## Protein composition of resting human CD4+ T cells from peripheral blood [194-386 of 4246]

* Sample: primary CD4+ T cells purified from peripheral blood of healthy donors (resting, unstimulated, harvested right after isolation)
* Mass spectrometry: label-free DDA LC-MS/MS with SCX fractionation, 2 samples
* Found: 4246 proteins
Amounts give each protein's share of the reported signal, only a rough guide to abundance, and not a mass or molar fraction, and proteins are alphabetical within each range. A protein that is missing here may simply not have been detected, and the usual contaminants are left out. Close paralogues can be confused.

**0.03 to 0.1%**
* 1433E_HUMAN14-3-3proteinepsilon, 14-3-3 protein epsilon
* AATM_HUMANAspartateaminotransferase, Aspartate aminotransferase, mitochondrial
* ACON_HUMANAconitatehydratase, Aconitate hydratase, mitochondrial
* ACTBL_HUMANBeta-actin-likeprotein2, Beta-actin-like protein 2
* ADHX_HUMANAlcoholdehydrogenaseclass-3, Alcohol dehydrogenase class-3
* ADT3_HUMANADP/ATPtranslocase3, ADP/ATP translocase 3
* AL9A1_HUMAN4-trimethylaminobutyraldehyde, 4-trimethylaminobutyraldehyde dehydrogenase
* ALDR_HUMANAldo-ketoreductasefamily1membe, Aldo-keto reductase family 1 member B1
* ANKL2_HUMANAnkyrinrepeatandLEMdomain-con, Ankyrin repeat and LEM domain-containing protein 2
* ANXA7_HUMANAnnexinA7, Annexin A7
* APT_HUMANAdeninephosphoribosyltransferas, Adenine phosphoribosyltransferase
* ARHG1_HUMANRhoguaninenucleotideexchangef, Rho guanine nucleotide exchange factor 1
* ARPC5_HUMANActin-relatedprotein2/3comple, Actin-related protein 2/3 complex subunit 5
* Calnexin
* Calponin-2
* CAN1_HUMANCalpain-1catalyticsubunit, Calpain-1 catalytic subunit
* CAN2_HUMANCalpain-2catalyticsubunit, Calpain-2 catalytic subunit
* CAND1_HUMANCullin-associatedNEDD8-dissoc, Cullin-associated NEDD8-dissociated protein 1
* CBX3_HUMANChromoboxproteinhomolog3, Chromobox protein homolog 3
* CCAR2_HUMANCellcycleandapoptosisregulato, Cell cycle and apoptosis regulator protein 2
* CDC42_HUMANCelldivisioncontrolprotein42h, Cell division control protein 42 homolog
* CISY_HUMANCitratesynthase, Citrate synthase, mitochondrial
* CLIC1_HUMANChlorideintracellularchannelp, Chloride intracellular channel protein 1
* COPA_HUMANCoatomersubunitalpha, Coatomer subunit alpha
* COX2_HUMANCytochromecoxidasesubunit2, Cytochrome c oxidase subunit 2
* COX41_HUMANCytochromecoxidasesubunit4iso, Cytochrome c oxidase subunit 4 isoform 1, mitochondrial
* CSK_HUMANTyrosine-proteinkinaseCSK, Tyrosine-protein kinase CSK
* Cystatin-B
* DBNL_HUMANDrebrin-likeprotein, Drebrin-like protein
* DDX1_HUMANATP-dependentRNAhelicaseDDX1, ATP-dependent RNA helicase DDX1
* DECR_HUMAN2, 2,4-dienoyl-CoA reductase, mitochondrial
* DGKA_HUMANDiacylglycerolkinasealpha, Diacylglycerol kinase alpha
* DHX15_HUMANPre-mRNA-splicingfactorATP-de, Pre-mRNA-splicing factor ATP-dependent RNA helicase DHX15
* DIAP1_HUMANProteindiaphanoushomolog1, Protein diaphanous homolog 1
* DKC1_HUMANH/ACAribonucleoproteincomplexs, H/ACA ribonucleoprotein complex subunit DKC1
* DOCK2_HUMANDedicatorofcytokinesisprotein, Dedicator of cytokinesis protein 2
* DYHC1_HUMANCytoplasmicdynein1heavychain1, Cytoplasmic dynein 1 heavy chain 1
* Dynamin-2
* ECHA_HUMANTrifunctionalenzymesubunitalph, Trifunctional enzyme subunit alpha, mitochondrial
* ECHB_HUMANTrifunctionalenzymesubunitbeta, Trifunctional enzyme subunit beta, mitochondrial
* EF1D_HUMANElongationfactor1-delta, Elongation factor 1-delta
* EF1G_HUMANElongationfactor1-gamma, Elongation factor 1-gamma
* EHD1_HUMANEHdomain-containingprotein1, EH domain-containing protein 1
* EIF3A_HUMANEukaryotictranslationinitiati, Eukaryotic translation initiation factor 3 subunit A
* EMAL4_HUMANEchinodermmicrotubule-associa, Echinoderm microtubule-associated protein-like 4
* Endoplasmin
* ESYT1_HUMANExtendedsynaptotagmin-1, Extended synaptotagmin-1
* FMNL1_HUMANFormin-likeprotein1, Formin-like protein 1
* FUBP1_HUMANFarupstreamelement-bindingpro, Far upstream element-binding protein 1
* FUBP2_HUMANFarupstreamelement-bindingpro, Far upstream element-binding protein 2
* FUS_HUMANRNA-bindingproteinFUS, RNA-binding protein FUS
* GANAB_HUMANNeutralalpha-glucosidaseAB, Neutral alpha-glucosidase AB
* GBB1_HUMANGuaninenucleotide-bindingprote, Guanine nucleotide-binding protein G(I)/G(S)/G(T) subunit beta-1
* GBP1_HUMANGuanylate-bindingprotein1, Guanylate-binding protein 1
* GIMA1_HUMANGTPaseIMAPfamilymember1, GTPase IMAP family member 1
* GLOD4_HUMANGlyoxalasedomain-containingpr, Glyoxalase domain-containing protein 4
* GLU2B_HUMANGlucosidase2subunitbeta, Glucosidase 2 subunit beta
* GMFG_HUMANGliamaturationfactorgamma, Glia maturation factor gamma
* GRP75_HUMANStress-70protein, Stress-70 protein, mitochondrial
* GSHR_HUMANGlutathionereductase, Glutathione reductase, mitochondrial
* GSTK1_HUMANGlutathioneS-transferasekappa, Glutathione S-transferase kappa 1
* GSTP1_HUMANGlutathioneS-transferaseP, Glutathione S-transferase P
* H10_HUMANHistoneH1.0, Histone H1.0
* H2A1C_HUMANHistoneH2Atype1-C, Histone H2A type 1-C
* H2AX_HUMANHistoneH2AX, Histone H2AX
* H3BNX3, Sulfide:quinone oxidoreductase, mitochondrial
* HCFC1_HUMANHostcellfactor1, Host cell factor 1
* HDGF_HUMANHepatoma-derivedgrowthfactor, Hepatoma-derived growth factor
* HINT1_HUMANHistidinetriadnucleotide-bind, Histidine triad nucleotide-binding protein 1
* HMGA1_HUMANHighmobilitygroupproteinHMG-I, High mobility group protein HMG-I/HMG-Y
* HMGN2_HUMANNon-histonechromosomalprotein, Non-histone chromosomal protein HMG-17
* HMHA1_HUMANRhoGTPase-activatingprotein45, Rho GTPase-activating protein 45
* HNRL1_HUMANHeterogeneousnuclearribonucle, Heterogeneous nuclear ribonucleoprotein U-like protein 1
* HNRL2_HUMANHeterogeneousnuclearribonucle, Heterogeneous nuclear ribonucleoprotein U-like protein 2
* HNRPF_HUMANHeterogeneousnuclearribonucle, Heterogeneous nuclear ribonucleoprotein F
* HNRPQ_HUMANHeterogeneousnuclearribonucle, Heterogeneous nuclear ribonucleoprotein Q
* HSP74_HUMANHeatshock70kDaprotein4, Heat shock 70 kDa protein 4
* IDHP_HUMANIsocitratedehydrogenase[NADP], Isocitrate dehydrogenase
* IF16_HUMANGamma-interferon-inducibleprot, Gamma-interferon-inducible protein 16
* IF4A1_HUMANEukaryoticinitiationfactor4A-, Eukaryotic initiation factor 4A-I
* IF4A3_HUMANEukaryoticinitiationfactor4A-, Eukaryotic initiation factor 4A-III
* ILF2_HUMANInterleukinenhancer-bindingfac, Interleukin enhancer-binding factor 2
* IMB1_HUMANImportinsubunitbeta-1, Importin subunit beta-1
* K4DIB9, Cysteine-rich protein 1
* KAD2_HUMANAdenylatekinase2, Adenylate kinase 2, mitochondrial
* LASP1_HUMANLIMandSH3domainprotein1, LIM and SH3 domain protein 1
* LA_HUMANLupusLaprotein, Lupus La protein
* LBR_HUMANDelta(14)-sterolreductase, Delta(14)-sterol reductase
* LKHA4_HUMANLeukotrieneA-4hydrolase, Leukotriene A-4 hydrolase
* LRMP_HUMANLymphoid-restrictedmembranepro, Lymphoid-restricted membrane protein
* Matrin-3
* MIC60_HUMANMICOScomplexsubunitMIC60, MICOS complex subunit MIC60
* MPCP_HUMANPhosphatecarrierprotein, Phosphate carrier protein, mitochondrial
* MVP_HUMANMajorvaultprotein, Major vault protein
* NDKB_HUMANNucleosidediphosphatekinaseB, Nucleoside diphosphate kinase B
* NH2L1_HUMANNHP2-likeprotein1, NHP2-like protein 1
* NOP58_HUMANNucleolarprotein58, Nucleolar protein 58
* NP1L4_HUMANNucleosomeassemblyprotein1-li, Nucleosome assembly protein 1-like 4
* ODO1_HUMAN2-oxoglutaratedehydrogenase, 2-oxoglutarate dehydrogenase, mitochondrial
* PA2G4_HUMANProliferation-associatedprote, Proliferation-associated protein 2G4
* PABP1_HUMANPolyadenylate-bindingprotein1, Polyadenylate-binding protein 1
* PAIRB_HUMANPlasminogenactivatorinhibitor, Plasminogen activator inhibitor 1 RNA-binding protein
* PDC6I_HUMANProgrammedcelldeath6-interact, Programmed cell death 6-interacting protein
* PDCD4_HUMANProgrammedcelldeathprotein4, Programmed cell death protein 4
* PDIA1_HUMANProteindisulfide-isomerase, Protein disulfide-isomerase
* PERE_HUMANEosinophilperoxidase, Eosinophil peroxidase
* PFKAL_HUMANATP-dependent6-phosphofructok, ATP-dependent 6-phosphofructokinase, liver type
* PNPH_HUMANPurinenucleosidephosphorylase, Purine nucleoside phosphorylase
* PP1A_HUMANSerine/threonine-proteinphosph, Serine/threonine-protein phosphatase PP1-alpha catalytic subunit
* PPCE_HUMANProlylendopeptidase, Prolyl endopeptidase
* PRDX5_HUMANPeroxiredoxin-5, Peroxiredoxin-5, mitochondrial
* PRDX6_HUMANPeroxiredoxin-6, Peroxiredoxin-6
* Prohibitin
* Prohibitin-2
* PRP19_HUMANPre-mRNA-processingfactor19, Pre-mRNA-processing factor 19
* PRP8_HUMANPre-mRNA-processing-splicingfa, Pre-mRNA-processing-splicing factor 8
* PSA1_HUMANProteasomesubunitalphatype-1, Proteasome subunit alpha type-1
* PSA6_HUMANProteasomesubunitalphatype-6, Proteasome subunit alpha type-6
* PSA7_HUMANProteasomesubunitalphatype-7, Proteasome subunit alpha type-7
* PSB8_HUMANProteasomesubunitbetatype-8, Proteasome subunit beta type-8
* PSIP1_HUMANPC4andSFRS1-interactingprotei, PC4 and SFRS1-interacting protein
* PTN6_HUMANTyrosine-proteinphosphatasenon, Tyrosine-protein phosphatase non-receptor type 6
* PUR9_HUMANBifunctionalpurinebiosynthesis, Bifunctional purine biosynthesis protein PURH
* RAB1B_HUMANRas-relatedproteinRab-1B, Ras-related protein Rab-1B
* RALY_HUMANRNA-bindingproteinRaly, RNA-binding protein Raly
* RAP1B_HUMANRas-relatedproteinRap-1b, Ras-related protein Rap-1b
* RECQ1_HUMANATP-dependentDNAhelicaseQ1, ATP-dependent DNA helicase Q1
* RFA1_HUMANReplicationproteinA70kDaDNA-bi, Replication protein A 70 kDa DNA-binding subunit
* RHOA_HUMANTransformingproteinRhoA, Transforming protein RhoA
* RHOG_HUMANRho-relatedGTP-bindingproteinR, Rho-related GTP-binding protein RhoG
* RINI_HUMANRibonucleaseinhibitor, Ribonuclease inhibitor
* RL10_HUMAN60SribosomalproteinL10, 60S ribosomal protein L10
* RL11_HUMAN60SribosomalproteinL11, 60S ribosomal protein L11
* RL12_HUMAN60SribosomalproteinL12, 60S ribosomal protein L12
* RL13A_HUMAN60SribosomalproteinL13a, 60S ribosomal protein L13a
* RL13_HUMAN60SribosomalproteinL13, 60S ribosomal protein L13
* RL14_HUMAN60SribosomalproteinL14, 60S ribosomal protein L14
* RL15_HUMAN60SribosomalproteinL15, 60S ribosomal protein L15
* RL17_HUMAN60SribosomalproteinL17, 60S ribosomal protein L17
* RL18_HUMAN60SribosomalproteinL18, 60S ribosomal protein L18
* RL23A_HUMAN60SribosomalproteinL23a, 60S ribosomal protein L23a
* RL23_HUMAN60SribosomalproteinL23, 60S ribosomal protein L23
* RL24_HUMAN60SribosomalproteinL24, 60S ribosomal protein L24
* RL26_HUMAN60SribosomalproteinL26, 60S ribosomal protein L26
* RL27_HUMAN60SribosomalproteinL27, 60S ribosomal protein L27
* RL34_HUMAN60SribosomalproteinL34, 60S ribosomal protein L34
* RL35A_HUMAN60SribosomalproteinL35a, 60S ribosomal protein L35a
* RL36_HUMAN60SribosomalproteinL36, 60S ribosomal protein L36
* RLA1_HUMAN60SacidicribosomalproteinP1, 60S acidic ribosomal protein P1
* RNF213, E3 ubiquitin-protein ligase RNF213
* ROA0_HUMANHeterogeneousnuclearribonucleo, Heterogeneous nuclear ribonucleoprotein A0
* RPN1_HUMANDolichyl-diphosphooligosacchar, Dolichyl-diphosphooligosaccharide--protein glycosyltransferase subunit 1
* RTCB_HUMANtRNA-splicingligaseRtcBhomolog, tRNA-splicing ligase RtcB homolog
* S10A8_HUMANProteinS100-A8, Protein S100-A8
* S10A9_HUMANProteinS100-A9, Protein S100-A9
* SAFB1_HUMANScaffoldattachmentfactorB1, Scaffold attachment factor B1
* SDHA_HUMANSuccinatedehydrogenase[ubiquin, Succinate dehydrogenase [ubiquinone] flavoprotein subunit, mitochondrial
* Septin-2
* SET_HUMANProteinSET, Protein SET
* SF3B1_HUMANSplicingfactor3Bsubunit1, Splicing factor 3B subunit 1
* SF3B2_HUMANSplicingfactor3Bsubunit2, Splicing factor 3B subunit 2
* SF3B3_HUMANSplicingfactor3Bsubunit3, Splicing factor 3B subunit 3
* SH3K1_HUMANSH3domain-containingkinase-bi, SH3 domain-containing kinase-binding protein 1
* SLFN5_HUMANSchlafenfamilymember5, Schlafen family member 5
* SMC1A_HUMANStructuralmaintenanceofchromo, Structural maintenance of chromosomes protein 1A
* SMC3_HUMANStructuralmaintenanceofchromos, Structural maintenance of chromosomes protein 3
* SMD2_HUMANSmallnuclearribonucleoproteinS, Small nuclear ribonucleoprotein Sm D2
* SRP14_HUMANSignalrecognitionparticle14kD, Signal recognition particle 14 kDa protein
* SRSF1_HUMANSerine/arginine-richsplicingf, Serine/arginine-rich splicing factor 1
* SRSF3_HUMANSerine/arginine-richsplicingf, Serine/arginine-rich splicing factor 3
* SRSF7_HUMANSerine/arginine-richsplicingf, Serine/arginine-rich splicing factor 7
* STK4_HUMANSerine/threonine-proteinkinase, Serine/threonine-protein kinase 4
* SUN2_HUMANSUNdomain-containingprotein2, SUN domain-containing protein 2
* SYEP_HUMANBifunctionalglutamate/proline-, Bifunctional glutamate/proline--tRNA ligase
* SYSC_HUMANSerine--tRNAligase, Serine--tRNA ligase, cytoplasmic
* TBB5_HUMANTubulinbetachain, Tubulin beta chain
* TCPD_HUMANT-complexprotein1subunitdelta, T-complex protein 1 subunit delta
* TCPH_HUMANT-complexprotein1subuniteta, T-complex protein 1 subunit eta
* TCPZ_HUMANT-complexprotein1subunitzeta, T-complex protein 1 subunit zeta
* TEBP_HUMANProstaglandinEsynthase3, Prostaglandin E synthase 3
* TIF1B_HUMANTranscriptionintermediaryfact, Transcription intermediary factor 1-beta
* TMA7_HUMANTranslationmachinery-associate, Translation machinery-associated protein 7
* TPM3_HUMANTropomyosinalpha-3chain, Tropomyosin alpha-3 chain
* TSNAX_HUMANTranslin-associatedproteinX, Translin-associated protein X
* Twinfilin-2
* TYB10_HUMANThymosinbeta-10, Thymosin beta-10
* U520_HUMANU5smallnuclearribonucleoprotei, U5 small nuclear ribonucleoprotein 200 kDa helicase
* UBE2N_HUMANUbiquitin-conjugatingenzymeE2, Ubiquitin-conjugating enzyme E2 N
* UGPA_HUMANUTP--glucose-1-phosphateuridyl, UTP--glucose-1-phosphate uridylyltransferase
* URP2_HUMANFermitinfamilyhomolog3, Fermitin family homolog 3
* VDAC1_HUMANVoltage-dependentanion-select, Voltage-dependent anion-selective channel protein 1
* Vinculin
* ZAP70_HUMANTyrosine-proteinkinaseZAP-70, Tyrosine-protein kinase ZAP-70